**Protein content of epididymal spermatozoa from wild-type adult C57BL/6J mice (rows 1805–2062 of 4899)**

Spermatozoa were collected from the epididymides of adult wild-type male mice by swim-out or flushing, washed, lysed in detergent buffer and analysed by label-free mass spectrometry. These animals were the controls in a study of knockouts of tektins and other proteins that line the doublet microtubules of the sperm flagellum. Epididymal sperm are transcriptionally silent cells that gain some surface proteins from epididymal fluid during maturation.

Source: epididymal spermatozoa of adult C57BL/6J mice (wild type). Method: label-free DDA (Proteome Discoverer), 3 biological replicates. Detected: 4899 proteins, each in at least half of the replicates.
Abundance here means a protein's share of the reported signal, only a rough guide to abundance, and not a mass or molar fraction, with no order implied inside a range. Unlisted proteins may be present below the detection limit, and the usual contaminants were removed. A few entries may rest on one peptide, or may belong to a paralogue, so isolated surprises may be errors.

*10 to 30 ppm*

| Gene | Protein |
| --- | --- |
| Aacs | Acetoacetyl-CoA synthetase |
| Aamdc | Mth938 domain-containing protein |
| Abat | 4-aminobutyrate aminotransferase, mitochondrial |
| Abraxas2 | BRISC complex subunit Abraxas 2 |
| Acad12 | Acyl-Coenzyme A dehydrogenase family, member 12 |
| Acads | Short-chain specific acyl-CoA dehydrogenase, mitochondrial |
| Acy1 | N-acyl-aliphatic-L-amino acid amidohydrolase |
| Adgb | Androglobin |
| Adi1 | Acireductone dioxygenase |
| Ahcyl1 | S-adenosylhomocysteine hydrolase-like protein 1 |
| Ahsa1 | Activator of 90 kDa heat shock protein ATPase homolog 1 |
| Aimp2 | Aminoacyl tRNA synthase complex-interacting multifunctional protein 2 |
| Aldh5a1 | Succinate-semialdehyde dehydrogenase, mitochondrial |
| Alox15 | Polyunsaturated fatty acid lipoxygenase ALOX15 |
| Amt | Aminomethyltransferase, mitochondrial |
| Amz2 | Archaemetzincin-2 |
| Ankef1 | Ankyrin repeat and EF-hand domain-containing protein 1 |
| Arf5 | ADP-ribosylation factor 5 |
| Arfip1 | Arfaptin-1 |
| Arhgef3 | Rho guanine nucleotide exchange factor 3 |
| Arpc1a | Actin-related protein 2/3 complex subunit 1A |
| Arpc5 | Actin-related protein 2/3 complex subunit 5 |
| Asap2 | Arf-GAP with SH3 domain, ANK repeat and PH domain-containing protein 2 |
| Atg4a | Cysteine protease ATG4A |
| Atp11a | Phospholipid-transporting ATPase IH |
| Atp6v0a1 | V-type proton ATPase 116 kDa subunit a 1 |
| BC048507 | Dynein light chain |
| Bcam | Basal cell adhesion molecule |
| Bcor | BCL-6 corepressor |
| Best1 | Bestrophin-1 |
| Brcc3 | Lys-63-specific deubiquitinase BRCC36 |
| Bri3bp | BRI3-binding protein |
| Btf3l4 | Transcription factor BTF3 homolog 4 |
| Capn2 | Calpain-2 catalytic subunit |
| Cast | Calpastatin |
| Cav1 | Caveolin 1, caveolae protein |
| Ccdc168 | Coiled-coil domain containing 168 |
| Ccdc65 | Dynein regulatory complex subunit 2 |
| Cdv3 | Protein CDV3 |
| Ceacam2 | Cell adhesion molecule CEACAM2 |
| Ces1e | Carboxylic ester hydrolase |
| Cetn1 | Centrin-1 |
| Cfap161 | Cilia- and flagella-associated protein 161 |
| Cfap299 | Cilia- and flagella-associated protein 299 |
| Cfap69 | Cilia- and flagella-associated protein 69 |
| Cfap70 | Cilia- and flagella-associated protein 70 |
| Chmp4b | Charged multivesicular body protein 4b |
| Chordc1 | Cysteine and histidine rich domain containing 1 |
| Cimap1b | Ciliary microtubule associated protein 1B |
| Cldnd2 | Claudin domain-containing protein 2 |
| Clint1 | Clathrin interactor 1 |
| Clptm1 | Putative lipid scramblase CLPTM1 |
| Cnbp | CCHC-type zinc finger nucleic acid binding protein |
| Coq3 | Ubiquinone biosynthesis O-methyltransferase, mitochondrial |
| Cox20 | Cytochrome c oxidase assembly protein COX20, mitochondrial |
| Cpm | Carboxypeptidase M |
| Csad | Cysteine sulfinic acid decarboxylase |
| Ctsb | Cathepsin B |
| Cttn | Src substrate cortactin |
| Cylc2 | Cylicin-2 |
| Dbn1 | Drebrin |
| Dctn2 | Dynactin subunit 2 |
| Ddah2 | Putative hydrolase DDAH2 |
| Ddx39b | Spliceosome RNA helicase Ddx39b |
| Defb18 | Beta-defensin 18 |
| Defb23 | Beta-defensin |
| Dhx9 | RNA helicase |
| Diablo | Diablo IAP-binding mitochondrial protein |
| Dis3l2 | DIS3-like exonuclease 2 |
| Dnah7a | Dynein, axonemal, heavy chain 7A |
| Dnaja3 | DnaJ homolog subfamily A member 3, mitochondrial |
| Dnajb6 | DnaJ homolog subfamily B member 6 |
| Dnajc5b | DnaJ homolog subfamily C member 5B |
| Dnm2 | Dynamin-2 |
| Dpm1 | Dolichol-phosphate mannosyltransferase subunit 1 |
| Dpysl3 | Dihydropyrimidinase-like 3 |
| Drc1 | Dynein regulatory complex protein 1 |
| Dync1i2 | Cytoplasmic dynein 1 intermediate chain 2 |
| Dynlt2 | Dynein light chain Tctex-type protein 2 |
| Efcab9 | EF-hand calcium-binding domain-containing protein 9 |
| Eif1ax | Eukaryotic translation initiation factor 1A, X-chromosomal |
| Eif2b1 | Translation initiation factor eIF2B subunit alpha |
| Eif2s3x | Eukaryotic translation initiation factor 2 subunit 3, X-linked |
| Eif3h | Eukaryotic translation initiation factor 3 subunit H |
| Emc2 | ER membrane protein complex subunit 2 |
| Eps8l1 | EPS8-like 1 |
| F2 | Prothrombin |
| Fabp5 | Fatty acid-binding protein 5 |
| Fam136a | Protein FAM136A |
| Fam20b | Glycosaminoglycan xylosylkinase |
| Fam24a | Protein FAM24A |
| Fbxw10 | F-box and WD-40 domain protein 10 |
| Fkbp5 | Peptidyl-prolyl cis-trans isomerase FKBP5 |
| Fmo5 | Flavin-containing monooxygenase 5 |
| Fus | Fused in sarcoma |
| Gaa | Lysosomal alpha-glucosidase |
| Gabarapl2 | Gamma-aminobutyric acid receptor-associated protein-like 2 |
| Galnt2 | Polypeptide N-acetylgalactosaminyltransferase 2 |
| Gamt | Guanidinoacetate N-methyltransferase |
| Gfus | GDP-L-fucose synthase |
| Gmds | GDP-mannose 4,6 dehydratase |
| Gml | Glycosylphosphatidylinositol anchored molecule like |
| Gmppa | Mannose-1-phosphate guanylyltransferase regulatory subunit alpha |
| Gnaq | Guanine nucleotide-binding protein G(q) subunit alpha |
| Golga5 | Golgin subfamily A member 5 |
| Gphn | Gephyrin |
| Gstz1 | Maleylacetoacetate isomerase |
| Habp4 | Intracellular hyaluronan-binding protein 4 |
| Hars1 | Histidine--tRNA ligase, cytoplasmic |
| Hdhd3 | Haloacid dehalogenase-like hydrolase domain-containing protein 3 |
| Hexb | Beta-hexosaminidase subunit beta |
| Higd1a | HIG1 domain family, member 1A |
| Hmgcl | Hydroxymethylglutaryl-CoA lyase, mitochondrial |
| Hpcal1 | Hippocalcin-like protein 1 |
| Htt | Huntingtin |
| Ido2 | Indoleamine 2,3-dioxygenase 2 |
| Ighm | Immunoglobulin heavy constant mu |
| Iqcg | Dynein regulatory complex protein 9 |
| Ivns1abp | Influenza virus NS1A-binding protein homolog |
| Lancl2 | LanC (bacterial lantibiotic synthetase component C)-like 2 |
| Larp4 | La ribonucleoprotein 4 |
| Lgals3bp | Galectin-3-binding protein |
| Lpcat2b | Lysophosphatidylcholine acyltransferase 2B |
| Lrrc1 | Leucine-rich repeat-containing protein 1 |
| Lrrc18 | Leucine rich repeat containing 18 |
| Lrrc57 | Leucine rich repeat containing 57 |
| Lyplal1 | palmitoyl-protein hydrolase |
| Maob | Amine oxidase [flavin-containing] B |
| Map2k2 | Dual specificity mitogen-activated protein kinase kinase 2 |
| Map4 | Microtubule-associated protein 4 |
| Mars2 | Methionine--tRNA ligase, mitochondrial |
| Metap2 | Methionine aminopeptidase 2 |
| Mettl26 | Methyltransferase-like 26 |
| Mia2 | MIA SH3 domain ER export factor 2 |
| Mmut | Methylmalonyl-CoA mutase, mitochondrial |
| Morn3 | MORN repeat-containing protein 3 |
| Mpc1 | Mitochondrial pyruvate carrier 1 |
| mt-Co3 | Cytochrome c oxidase subunit 3 |
| Mtap | S-methyl-5'-thioadenosine phosphorylase |
| Mtx1 | Metaxin-1 |
| Myg1 | MYG1 exonuclease |
| Myo1c | Unconventional myosin-Ic |
| Nadsyn1 | Glutamine-dependent NAD(+) synthetase |
| Nap1l1 | Nucleosome assembly protein 1-like 1 |
| Nasp | Nuclear autoantigenic sperm protein |
| Nedd8 | Ubiquitin-like protein NEDD8 |
| Nptn | Neuroplastin |
| Nt5m | 5'(3')-deoxyribonucleotidase, mitochondrial |
| Nudt10 | Diphosphoinositol polyphosphate phosphohydrolase 3-alpha |
| Numa1 | Nuclear mitotic apparatus protein 1 |
| Nup205 | Nucleoporin 205 |
| Ogn | Mimecan |
| Opa1 | Dynamin-like GTPase OPA1, mitochondrial |
| Or51ab3 | Olfactory receptor family 51 subfamily AB member 3 |
| Osbp | Oxysterol-binding protein 1 |
| P10404 | MLV-related proviral Env polyprotein |
| Pate7 | Prostate and testis expressed 7 |
| Pcbd1 | Pterin-4-alpha-carbinolamine dehydratase |
| Pdap1 | 28 kDa heat- and acid-stable phosphoprotein |
| Pdcl2 | Phosducin-like protein 2 |
| Pdgfrb | Platelet-derived growth factor receptor beta |
| Pfn2 | Profilin-2 |
| Pi4k2b | Phosphatidylinositol 4-kinase type 2-beta |
| Pigk | GPI-anchor transamidase |
| Pigs | GPI-anchor transamidase component PIGS |
| Pip5kl1 | Phosphatidylinositol 4-phosphate 5-kinase-like protein 1 |
| Pithd1 | PITH domain-containing protein 1 |
| Plcd1 | 1-phosphatidylinositol 4,5-bisphosphate phosphodiesterase delta-1 |
| Plg | Plasminogen |
| Pnpt1 | Polyribonucleotide nucleotidyltransferase 1, mitochondrial |
| Poldip2 | Polymerase delta-interacting protein 2 |
| Ppil6 | Probable inactive peptidyl-prolyl cis-trans isomerase-like 6 |
| Ppp1r36 | Protein phosphatase 1 regulatory subunit 36 |
| Ppp2r5a | Serine/threonine-protein phosphatase 2A 56 kDa regulatory subunit alpha isoform |
| Prdx4 | Peroxiredoxin-4 |
| Preb | Guanine nucleotide-exchange factor SEC12 |
| Prss40 | Serine protease 40 |
| Prss44 | Serine protease 44 |
| Psmg2 | Proteasome assembly chaperone 2 |
| Ptbp1 | Polypyrimidine tract-binding protein 1 |
| Pura | Transcriptional activator protein Pur-alpha |
| Q8CDN1 | Uncharacterized protein C3orf20 homolog |
| Rab22a | Ras-related protein Rab-22A |
| Rab5a | Ras-related protein Rab-5A |
| Rab5b | Ras-related protein Rab-5B |
| Rala | Ras-related protein Ral-A |
| Rbbp7 | Histone-binding protein RBBP7 |
| Rdh14 | Retinol dehydrogenase 14 |
| Rnasel | 2-5A-dependent ribonuclease |
| Rpl19 | Large ribosomal subunit protein eL19 |
| Rpl35 | Large ribosomal subunit protein uL29 |
| Rps6 | Small ribosomal subunit protein eS6 |
| Rufy1 | RUN and FYVE domain-containing protein 1 |
| Sat2 | Thialysine N-epsilon-acetyltransferase |
| Saxo4 | Stabilizer of axonemal microtubules 4 |
| Scamp4 | Secretory carrier-associated membrane protein 4 |
| Scfd1 | Sec1 family domain-containing protein 1 |
| Sec24c | SEC24 homolog C, COPII coat complex component |
| Sec24d | SEC24 homolog D, COPII coat complex component |
| Sec63 | Translocation protein SEC63 homolog |
| Selenov | Selenoprotein V |
| Sephs1 | Selenide, water dikinase 1 |
| Sepsecs | O-phosphoseryl-tRNA(Sec) selenium transferase |
| Serac1 | Protein SERAC1 |
| Sf3b3 | Splicing factor 3B subunit 3 |
| Sh3bgrl | Adapter Sh3bgrl |
| Sh3d21 | SH3 domain containing 21 |
| Sh3glb1 | Endophilin-B1 |
| Sh3glb2 | Endophilin-B2 |
| Sirt5 | NAD-dependent protein deacylase sirtuin-5, mitochondrial |
| Slc16a1 | Monocarboxylate transporter 1 |
| Slc22a16 | Solute carrier family 22 member 16 |
| Slc25a13 | Electrogenic aspartate/glutamate antiporter SLC25A13, mitochondrial |
| Slc25a2 | Mutant ornithine transporter 2 |
| Slc25a24 | Mitochondrial adenyl nucleotide antiporter SLC25A24 |
| Slc25a35 | Solute carrier family 25, member 35 |
| Slc25a40 | Mitochondrial glutathione transporter SLC25A40 |
| Slc6a16 | Solute carrier family 6, member 16 |
| Slc6a6 | Sodium- and chloride-dependent taurine transporter |
| Slco6c1 | Solute carrier organic anion transporter family member 6C1 |
| Snap23 | Synaptosomal-associated protein 23 |
| Snca | Alpha-synuclein |
| Spag16 | Sperm-associated antigen 16 protein |
| Spata31f3 | Protein SPATA31F3 |
| Spcs1 | Signal peptidase complex subunit 1 |
| Spink10 | Serine protease inhibitor Kazal-type 10 |
| Sppl2b | Signal peptide peptidase-like 2B |
| Spr | Sepiapterin reductase |
| Srm | Spermidine synthase |
| Stx7 | Syntaxin-7 |
| Syncrip | Synaptotagmin binding, cytoplasmic RNA interacting protein |
| Tbcb | Tubulin-folding cofactor B |
| Tbcd | Tubulin-specific chaperone D |
| Tecpr1 | Tectonin beta-propeller repeat-containing protein 1 |
| Timm17b | Mitochondrial import inner membrane translocase subunit Tim17-B |
| Timm21 | Mitochondrial import inner membrane translocase subunit Tim21 |
| Tm9sf3 | Transmembrane 9 superfamily member 3 |
| Tmed5 | Transmembrane emp24 domain-containing protein 5 |
| Tmem205 | Transmembrane protein 205 |
| Tmem43 | Transmembrane protein 43 |
| Tmprss12 | Transmembrane protease serine 12 |
| Tomm40 | Mitochondrial import receptor subunit TOM40 homolog |
| Tpm4 | Tropomyosin alpha-4 chain |
| Tpp1 | Tripeptidyl-peptidase 1 |
| Trappc3 | Trafficking protein particle complex subunit 3 |
| Tsn | Translin |
| Tssk6 | Testis-specific serine/threonine-protein kinase 6 |
| Ttll12 | Tubulin--tyrosine ligase-like protein 12 |
| Tufm | Elongation factor Tu, mitochondrial |
| Tyw5 | tRNA wybutosine-synthesizing protein 5 |
| Ufc1 | Ubiquitin-fold modifier-conjugating enzyme 1 |
| Ufd1 | Ubiquitin recognition factor in ER-associated degradation protein 1 |
| Vbp1 | Prefoldin subunit 3 |
| Vmn2r23 | Vomeronasal 2, receptor 23 |
| Vtn | Vitronectin |
| Wnk1 | Serine/threonine-protein kinase WNK1 |
| Ykt6 | Synaptobrevin homolog YKT6 |
| Zmynd12 | Zinc finger, MYND domain containing 12 |